== Danio rerio AU RNA-binding protein/enoyl-CoA hydratase (auh) ==

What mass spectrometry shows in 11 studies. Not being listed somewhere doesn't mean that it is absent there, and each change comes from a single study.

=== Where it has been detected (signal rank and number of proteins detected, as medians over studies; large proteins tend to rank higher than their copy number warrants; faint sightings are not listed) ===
* ventricle | #200 of 5000 (1 study)
* atrium | #230 of 5300 (1 study)
* sperm | #450 of 4700 (1 study)
* liver | #520 of 5200 (1 study)
* heart | #310 of 1200 (1 study)
* PAC2 cells | #930 of 6400 (1 study)
* testis | #540 of 1100 (1 study)
* larval trunk | #1500 of 5700 (1 study)
* embryo | #1200 of 2700 (2 studies, 810 to 1600)

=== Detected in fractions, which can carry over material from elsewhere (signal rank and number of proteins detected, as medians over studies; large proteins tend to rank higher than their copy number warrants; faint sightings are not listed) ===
* skeletal muscle, mitochondria | #300 of 1100 (1 study)

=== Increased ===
* atria of adult zebrafish hearts; ttnaΔ9/Δ9 vs wild type: 1.5x (n=3)